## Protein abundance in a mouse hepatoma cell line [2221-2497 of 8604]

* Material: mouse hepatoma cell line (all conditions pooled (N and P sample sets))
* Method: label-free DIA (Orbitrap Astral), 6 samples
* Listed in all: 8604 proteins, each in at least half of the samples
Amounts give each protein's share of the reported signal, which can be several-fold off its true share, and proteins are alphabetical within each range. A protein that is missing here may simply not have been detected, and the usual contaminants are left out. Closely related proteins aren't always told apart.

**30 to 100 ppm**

| Symbol | Protein id | Protein name |
| --- | --- | --- |
| 1810009A15Rik | A0A087WRC2 | Predicted gene, 49416 |
| Aaas | P58742 | Aladin |
| Abca6 | Q8K441 | ATP-binding cassette sub-family A member 6 |
| Abhd14b | Q8VCR7 | Putative protein-lysine deacylase ABHD14B |
| Ablim1 | Q8K4G5 | Actin-binding LIM protein 1 |
| Acbd5 | Q5XG73 | Acyl-CoA-binding domain-containing protein 5 |
| Acot2 | Q9QYR9 | Acyl-coenzyme A thioesterase 2, mitochondrial |
| Adgre5 | Q9Z0M6 | Adhesion G protein-coupled receptor E5 |
| Aff4 | Q9ESC8 | AF4/FMR2 family member 4 |
| Ago2 | Q8CJG0 | Protein argonaute-2 |
| Aim2 | Q91VJ1 | Interferon-inducible protein AIM2 |
| Akr1c13 | Q8VC28 | Aldo-keto reductase family 1 member C13 |
| Aldh9a1 | Q9JLJ2 | 4-trimethylaminobutyraldehyde dehydrogenase |
| Ap3b1 | Q9Z1T1 | AP-3 complex subunit beta-1 |
| Arfip1 | G5E8V9 | Arfaptin-1 |
| Arhgap17 | Q3UIA2 | Rho GTPase-activating protein 17 |
| Arid2 | E9Q7E2 | AT-rich interactive domain-containing protein 2 |
| Armc1 | Q9D7A8 | Armadillo repeat-containing protein 1 |
| Ascc3 | E9PZJ8 | Activating signal cointegrator 1 complex subunit 3 |
| Atp6v1c1 | Q9Z1G3 | V-type proton ATPase subunit C 1 |
| Atrx | Q61687 | Transcriptional regulator ATRX |
| Atxn10 | P28658 | Ataxin-10 |
| Atxn2 | O70305 | Ataxin-2 |
| Babam2 | Q8K3W0 | BRISC and BRCA1-A complex member 2 |
| Bag2 | Q91YN9 | BAG family molecular chaperone regulator 2 |
| Banf1 | O54962 | Barrier-to-autointegration factor |
| Bcar1 | Q61140 | Breast cancer anti-estrogen resistance protein 1 |
| Bccip | Q9CWI3 | BRCA2 and CDKN1A-interacting protein |
| Bin1 | O08539 | Myc box-dependent-interacting protein 1 |
| Brcc3 | P46737 | Lys-63-specific deubiquitinase BRCC36 |
| Brd2 | Q7JJ13 | Bromodomain-containing protein 2 |
| Cab39 | Q06138 | Calcium-binding protein 39 |
| Camk1 | Q91YS8 | Calcium/calmodulin-dependent protein kinase type 1 |
| Capn1 | O35350 | Calpain-1 catalytic subunit |
| Cars2 | Q8BYM8 | Probable cysteine--tRNA ligase, mitochondrial |
| Cask | O70589 | Peripheral plasma membrane protein CASK |
| Casp8 | O89110 | Caspase-8 |
| Cast | P51125 | Calpastatin |
| Cbr1 | P48758 | Carbonyl reductase [NADPH] 1 |
| Ccdc124 | Q9D8X2 | Coiled-coil domain-containing protein 124 |
| Ccdc86 | Q9JJ89 | Coiled-coil domain-containing protein 86 |
| Cd276 | Q8VE98 | CD276 antigen |
| Cd47 | Q61735 | Leukocyte surface antigen CD47 |
| Cdc26 | Q99JP4 | Anaphase-promoting complex subunit CDC26 |
| Cdipt | Q8VDP6 | CDP-diacylglycerol--inositol 3-phosphatidyltransferase |
| Cdk2 | P97377 | Cyclin-dependent kinase 2 |
| Clu | Q06890 | Clusterin |
| Coa6 | Q8BGD8 | Cytochrome c oxidase assembly factor 6 homolog |
| Commd3 | Q63829 | COMM domain-containing protein 3 |
| Coq3 | Q8BMS4 | Ubiquinone biosynthesis O-methyltransferase, mitochondrial |
| Cox6a1 | P43024 | Cytochrome c oxidase subunit 6A1, mitochondrial |
| Cpd | O89001 | Carboxypeptidase D |
| Cpsf3 | Q9QXK7 | Cleavage and polyadenylation specificity factor subunit 3 |
| Cpsf4 | Q8BQZ5 | Cleavage and polyadenylation specificity factor subunit 4 |
| Crnkl1 | P63154 | Crooked neck-like protein 1 |
| Csnk1g3 | Q8C4X2 | Casein kinase I isoform gamma-3 |
| Ctdspl2 | Q8BG15 | CTD small phosphatase-like protein 2 |
| Cul1 | Q9WTX6 | Cullin-1 |
| Cul2 | Q9D4H8 | Cullin-2 |
| Cyp27a1 | Q9DBG1 | Sterol 26-hydroxylase, mitochondrial |
| Cyp4b1 | Q64462 | Cytochrome P450 4B1 |
| Dcakd | Q8BHC4 | Dephospho-CoA kinase domain-containing protein |
| Dctn3 | Q9Z0Y1 | Dynactin subunit 3 |
| Dctn4 | Q8CBY8 | Dynactin subunit 4 |
| Ddx51 | Q6P9R1 | ATP-dependent RNA helicase DDX51 |
| Ddx56 | Q9D0R4 | Probable ATP-dependent RNA helicase DDX56 |
| Decr2 | Q9WV68 | Peroxisomal 2,4-dienoyl-CoA reductase [(3E)-enoyl-CoA-producing] |
| Dennd4c | A6H8H2 | DENN domain-containing protein 4C |
| Dhrs4 | Q99LB2 | Dehydrogenase/reductase SDR family member 4 |
| Dhx30 | Q99PU8 | ATP-dependent RNA helicase DHX30 |
| Dnajb6 | O54946 | DnaJ homolog subfamily B member 6 |
| Dnajc13 | D4AFX7 | DnaJ heat shock protein family (Hsp40) member C13 |
| Dnajc5 | P60904 | DnaJ homolog subfamily C member 5 |
| Dohh | Q99LN9 | Deoxyhypusine hydroxylase |
| Dynll1 | P63168 | Dynein light chain 1, cytoplasmic |
| Edem3 | Q2HXL6 | ER degradation-enhancing alpha-mannosidase-like protein 3 |
| Eef1e1 | Q9D1M4 | Eukaryotic translation elongation factor 1 epsilon-1 |
| Ei24 | Q61070 | Etoposide-induced protein 2.4 |
| Emc3 | Q99KI3 | ER membrane protein complex subunit 3 |
| Emc4 | Q9CZX9 | ER membrane protein complex subunit 4 |
| Emc7 | Q9EP72 | Endoplasmic reticulum membrane protein complex subunit 7 |
| Eml2 | Q7TNG5 | Echinoderm microtubule-associated protein-like 2 |
| Erc1 | Q99MI1 | ELKS/Rab6-interacting/CAST family member 1 |
| Eri1 | Q7TMF2 | 3'-5' exoribonuclease 1 |
| Fabp5 | Q05816 | Fatty acid-binding protein 5 |
| Fgfr1op2 | Q9CRA9 | FGFR1 oncogene partner 2 homolog |
| Fhl3 | Q9R059 | Four and a half LIM domains protein 3 |
| Frk | Q922K9 | Tyrosine-protein kinase FRK |
| Ftsj3 | Q9DBE9 | pre-rRNA 2'-O-ribose RNA methyltransferase FTSJ3 |
| G3bp2 | P97379 | Ras GTPase-activating protein-binding protein 2 |
| Galm | Q8K157 | Galactose mutarotase |
| Gcc1 | Q9D4H2 | GRIP and coiled-coil domain-containing protein 1 |
| Gfpt1 | P47856 | Glutamine--fructose-6-phosphate aminotransferase [isomerizing] 1 |
| Gnl2 | Q99LH1 | Nucleolar GTP-binding protein 2 |
| Gphn | Q8BUV3 | Gephyrin |
| Gstm2 | P15626 | Glutathione S-transferase Mu 2 |
| Gtf2f2 | Q8R0A0 | General transcription factor IIF subunit 2 |
| Gyg1 | Q9R062 | Glycogenin-1 |
| Hdac6 | Q9Z2V5 | Protein deacetylase HDAC6 |
| Htatip2 | Q9Z2G9 | Protein HTATIP2 |
| Ilk | O55222 | Scaffold protein ILK |
| Inppl1 | Q6P549 | Phosphatidylinositol 3,4,5-trisphosphate 5-phosphatase 2 |
| Ints1 | Q6P4S8 | Integrator complex subunit 1 |
| Ints5 | Q8CHT3 | Integrator complex subunit 5 |
| Ints8 | Q80V86 | Integrator complex subunit 8 |
| Ipo4 | Q8VI75 | Importin-4 |
| Irf2bp2 | E9Q1P8 | Interferon regulatory factor 2-binding protein 2 |
| Isca1 | Q9D924 | Iron-sulfur cluster assembly 1 homolog, mitochondrial |
| Isy1 | Q69ZQ2 | Pre-mRNA-splicing factor ISY1 homolog |
| Itm2c | Q91VK4 | Integral membrane protein 2C |
| Itsn2 | Q9Z0R6 | Intersectin-2 |
| Jmjd6 | Q9ERI5 | Bifunctional arginine demethylase and lysyl-hydroxylase JMJD6 |
| Junb | P09450 | Transcription factor JunB |
| Knop1 | Q9Z2Q2 | Lysine-rich nucleolar protein 1 |
| Leo1 | Q5XJE5 | RNA polymerase-associated protein LEO1 |
| Lpl | P11152 | Lipoprotein lipase |
| Lsg1 | Q3UM18 | Large subunit GTPase 1 homolog |
| Lsm4 | Q9QXA5 | U6 snRNA-associated Sm-like protein LSm4 |
| Lsm7 | Q9CQQ8 | U6 snRNA-associated Sm-like protein LSm7 |
| Mad1l1 | Q9WTX8 | Mitotic spindle assembly checkpoint protein MAD1 |
| Maip1 | Q8BHE8 | m-AAA protease-interacting protein 1, mitochondrial |
| Mak16 | Q8BGS0 | Protein MAK16 homolog |
| Man1a1 | P45700 | Mannosyl-oligosaccharide 1,2-alpha-mannosidase IA |
| Mbd2 | Q9Z2E1 | Methyl-CpG-binding domain protein 2 |
| Mccc2 | Q3ULD5 | Methylcrotonoyl-CoA carboxylase beta chain, mitochondrial |
| Mcrip1 | Q3UGS4 | Mapk-regulated corepressor-interacting protein 1 |
| Mdc1 | Q5PSV9 | Mediator of DNA damage checkpoint protein 1 |
| Mfsd10 | Q9D2V8 | Major facilitator superfamily domain-containing protein 10 |
| Mogat2 | Q80W94 | 2-acylglycerol O-acyltransferase 2 |
| Mpi | Q924M7 | Mannose-6-phosphate isomerase |
| Mpst | Q99J99 | 3-mercaptopyruvate sulfurtransferase |
| Mre11 | Q61216 | Double-strand break repair protein MRE11 |
| Mri1 | Q9CQT1 | Methylthioribose-1-phosphate isomerase |
| Mrpl24 | Q9CQ06 | Large ribosomal subunit protein uL24m |
| Mrpl42 | Q9CPV3 | Large ribosomal subunit protein mL42 |
| Mrpl43 | Q99N89 | Large ribosomal subunit protein mL43 |
| Mrps5 | Q99N87 | Small ribosomal subunit protein uS5m |
| Mthfd1 | Q922D8 | C-1-tetrahydrofolate synthase, cytoplasmic |
| Mycbp | Q9EQS3 | c-Myc-binding protein |
| Myh10 | Q61879 | Myosin-10 |
| Myo1d | Q5SYD0 | Unconventional myosin-Id |
| Myo9b | Q9QY06 | Unconventional myosin-IXb |
| Nap1l1 | P28656 | Nucleosome assembly protein 1-like 1 |
| Nck1 | Q99M51 | SH2/SH3 adapter protein Nck1 |
| Nck2 | O55033 | Cytoplasmic protein NCK2 |
| Ndrg2 | Q9QYG0 | Protein NDRG2 |
| Ndst1 | Q3UHN9 | Bifunctional heparan sulfate N-deacetylase/N-sulfotransferase 1 |
| Ndufa10 | Q99LC3 | NADH dehydrogenase [ubiquinone] 1 alpha subcomplex subunit 10, mitochondrial |
| Ndufaf5 | A2APY7 | Arginine-hydroxylase NDUFAF5, mitochondrial |
| Ndufs5 | Q99LY9 | NADH dehydrogenase [ubiquinone] iron-sulfur protein 5 |
| Nelfa | Q8BG30 | Negative elongation factor A |
| Nipsnap1 | O55125 | Protein NipSnap homolog 1 |
| Nipsnap3b | Q9CQE1 | Protein NipSnap homolog 3B |
| Nol8 | Q3UHX0 | Nucleolar protein 8 |
| Nop14 | Q8R3N1 | Nucleolar protein 14 |
| Npc1 | O35604 | NPC intracellular cholesterol transporter 1 |
| Nqo2 | Q9JI75 | Ribosyldihydronicotinamide dehydrogenase [quinone] |
| Nrp2 | O35375 | Neuropilin-2 |
| Nsd3 | Q6P2L6 | Histone-lysine N-methyltransferase NSD3 |
| Nucb2 | P81117 | Nucleobindin-2 |
| Nufip2 | Q5F2E7 | FMR1-interacting protein NUFIP2 |
| Numb | Q9QZS3 | Protein numb homolog |
| Nup160 | Q9Z0W3 | Nuclear pore complex protein Nup160 |
| Nup37 | Q9CWU9 | Nucleoporin Nup37 |
| Opa1 | P58281 | Dynamin-like GTPase OPA1, mitochondrial |
| Os9 | Q8K2C7 | Protein OS-9 |
| Osbp | Q3B7Z2 | Oxysterol-binding protein 1 |
| Pc | Q05920 | Pyruvate carboxylase, mitochondrial |
| Pcbd2 | Q9CZL5 | Pterin-4-alpha-carbinolamine dehydratase 2 |
| Pccb | Q99MN9 | Propionyl-CoA carboxylase beta chain, mitochondrial |
| Pcyt1a | P49586 | Choline-phosphate cytidylyltransferase A |
| Pex19 | Q8VCI5 | Peroxisomal biogenesis factor 19 |
| Pik3ap1 | Q9EQ32 | Phosphoinositide 3-kinase adapter protein 1 |
| Plcb3 | P51432 | 1-phosphatidylinositol 4,5-bisphosphate phosphodiesterase beta-3 |
| Plrg1 | Q922V4 | Pleiotropic regulator 1 |
| Pmm2 | Q9Z2M7 | Phosphomannomutase 2 |
| Poldip3 | Q8BG81 | Polymerase delta-interacting protein 3 |
| Polr1e | Q8K202 | DNA-directed RNA polymerase I subunit RPA49 |
| Polr2g | P62488 | DNA-directed RNA polymerase II subunit RPB7 |
| Polr3f | Q921X6 | DNA-directed RNA polymerase III subunit RPC6 |
| Ppfia1 | B2RXQ2 | Ppfia1 protein |
| Ppil4 | Q9CXG3 | Peptidyl-prolyl cis-trans isomerase-like 4 |
| Ppp1r21 | Q3TDD9 | Protein phosphatase 1 regulatory subunit 21 |
| Ppp4c | P97470 | Serine/threonine-protein phosphatase 4 catalytic subunit |
| Ppp6r3 | Q922D4 | Serine/threonine-protein phosphatase 6 regulatory subunit 3 |
| Prkab1 | Q9R078 | 5'-AMP-activated protein kinase subunit beta-1 |
| Prkar2a | P12367 | cAMP-dependent protein kinase type II-alpha regulatory subunit |
| Psrc1 | Q9D0P7 | Proline/serine-rich coiled-coil protein 1 |
| Ptcd1 | Q8C2E4 | Pentatricopeptide repeat-containing protein 1, mitochondrial |
| Ptgfrn | Q9WV91 | Prostaglandin F2 receptor negative regulator |
| Ptpa | P58389 | Serine/threonine-protein phosphatase 2A activator |
| Ptpmt1 | Q66GT5 | Phosphatidylglycerophosphatase and protein-tyrosine phosphatase 1 |
| Ptprk | P35822 | Receptor-type tyrosine-protein phosphatase kappa |
| Qtrt1 | Q9JMA2 | Queuine tRNA-ribosyltransferase catalytic subunit 1 |
| Rab12 | P35283 | Ras-related protein Rab-12 |
| Rab23 | P35288 | Ras-related protein Rab-23 |
| Raph1 | F2Z3U3 | Ras association (RalGDS/AF-6) and pleckstrin homology domains 1 |
| Rbm27 | Q5SFM8 | RNA-binding protein 27 |
| Rbm3 | O89086 | RNA-binding protein 3 |
| Rbm5 | Q91YE7 | RNA-binding protein 5 |
| Rcor1 | Q8CFE3 | REST corepressor 1 |
| Rdh10 | Q8VCH7 | Retinol dehydrogenase 10 |
| Rdh11 | Q9QYF1 | Retinol dehydrogenase 11 |
| Rps24 | P62849 | Small ribosomal subunit protein eS24 |
| Rrp12 | Q6P5B0 | RRP12-like protein |
| RtcA | Q9D7H3 | RNA 3'-terminal phosphate cyclase |
| Rtf1 | A2AQ19 | RNA polymerase-associated protein RTF1 homolog |
| Sarg | Q8BI29 | Specifically androgen-regulated gene protein |
| Sdf2l1 | Q9ESP1 | Stromal cell-derived factor 2-like protein 1 |
| Selenot | P62342 | Thioredoxin reductase-like selenoprotein T |
| Sema4b | Q62179 | Semaphorin-4B |
| Serinc3 | Q9QZI9 | Serine incorporator 3 |
| Serpinb6b | O08804 | NK13 |
| Sh3bgrl2 | Q8BG73 | SH3 domain-binding glutamic acid-rich-like protein 2 |
| Sh3bp1 | P55194 | SH3 domain-binding protein 1 |
| Shtn1 | Q8K2Q9 | Shootin-1 |
| Sike1 | Q9CPR7 | Suppressor of IKBKE 1 |
| Slc11a2 | P49282 | Natural resistance-associated macrophage protein 2 |
| Slc26a2 | Q62273 | Sulfate transporter |
| Slc38a4 | Q8R1S9 | Sodium-coupled neutral amino acid transporter 4 |
| Slc44a2 | Q8BY89 | Choline transporter-like protein 2 |
| Slc7a1 | Q09143 | High affinity cationic amino acid transporter 1 |
| Slk | O54988 | STE20-like serine/threonine-protein kinase |
| Smad1 | P70340 | Mothers against decapentaplegic homolog 1 |
| Smc4 | Q8CG47 | Structural maintenance of chromosomes protein 4 |
| Spcs1 | Q9D958 | Signal peptidase complex subunit 1 |
| Spg7 | Q3ULF4 | Mitochondrial inner membrane m-AAA protease component paraplegin |
| Spns1 | Q8R0G7 | Protein spinster homolog 1 |
| Srp9 | P49962 | Signal recognition particle 9 kDa protein |
| Stk3 | Q9JI10 | Serine/threonine-protein kinase 3 |
| Sts | P50427 | Steryl-sulfatase |
| Stx2 | Q00262 | Syntaxin-2 |
| Swi5 | Q8K3D3 | DNA repair protein SWI5 homolog |
| Sympk | Q80X82 | Symplekin |
| Tatdn1 | Q6P8M1 | Deoxyribonuclease TATDN1 |
| Tbcd | Q8BYA0 | Tubulin-specific chaperone D |
| Tbcel | Q8C5W3 | Tubulin-specific chaperone cofactor E-like protein |
| Tbx3 | P70324 | T-box transcription factor TBX3 |
| Tex10 | Q3URQ0 | Testis-expressed protein 10 |
| Timm8b | P62077 | Mitochondrial import inner membrane translocase subunit Tim8 B |
| Tmem126a | Q9D8Y1 | Transmembrane protein 126A |
| Tmem176a | Q9DCS1 | Transmembrane protein 176A |
| Tmem209 | Q8BRG8 | Transmembrane protein 209 |
| Tmem214 | Q8BM55 | Transmembrane protein 214 |
| Tnpo2 | Q99LG2 | Transportin-2 |
| Tppp3 | Q9CRB6 | Tubulin polymerization-promoting protein family member 3 |
| Tpx2 | A2APB8 | Targeting protein for Xklp2 |
| Trabd | Q99JY4 | TraB domain-containing protein |
| Tradd | Q3U0V2 | Tumor necrosis factor receptor type 1-associated DEATH domain protein |
| Trim33 | Q99PP7 | E3 ubiquitin-protein ligase TRIM33 |
| Trub1 | Q8C0D0 | Pseudouridylate synthase TRUB1 |
| Txndc9 | Q9CQ79 | Thioredoxin domain-containing protein 9 |
| Ubac2 | Q8R1K1 | Ubiquitin-associated domain-containing protein 2 |
| Ube2h | P62257 | Ubiquitin-conjugating enzyme E2 H |
| Ubfd1 | Q78JW9 | Ubiquitin domain-containing protein UBFD1 |
| Ubr4 | A2AN08 | E3 ubiquitin-protein ligase UBR4 |
| Ufl1 | Q8CCJ3 | E3 UFM1-protein ligase 1 |
| Ufm1 | P61961 | Ubiquitin-fold modifier 1 |
| Urb1 | Q571H0 | Nucleolar pre-ribosomal-associated protein 1 |
| Usf1 | Q61069 | Upstream stimulatory factor 1 |
| Utp14a | Q640M1 | U3 small nucleolar RNA-associated protein 14 homolog A |
| Utp15 | Q8C7V3 | U3 small nucleolar RNA-associated protein 15 homolog |
| Utp20 | Q5XG71 | Small subunit processome component 20 homolog |
| Utp3 | Q9JI13 | Something about silencing protein 10 |
| Vars1 | Q9Z1Q9 | Valine--tRNA ligase |
| Vps35l | Q8BWQ6 | VPS35 endosomal protein-sorting factor-like |
| Vta1 | Q9CR26 | Vacuolar protein sorting-associated protein VTA1 homolog |
| Wiz | O88286 | Protein Wiz |
| Xpnpep1 | Q6P1B1 | Xaa-Pro aminopeptidase 1 |
| Yipf5 | Q9EQQ2 | Protein YIPF5 |
| Zc3h14 | Q8BJ05 | Zinc finger CCCH domain-containing protein 14 |
| Zc3h15 | Q3TIV5 | Zinc finger CCCH domain-containing protein 15 |
| Zc3h4 | Q6ZPZ3 | Zinc finger CCCH domain-containing protein 4 |
| Zhx2 | Q8C0C0 | Zinc fingers and homeoboxes protein 2 |
| Znf687 | Q9D2D7 | Zinc finger protein 687 |
| Znf706 | Q9D115 | Zinc finger protein 706 |
| Zranb2 | Q9R020 | Zinc finger Ran-binding domain-containing protein 2 |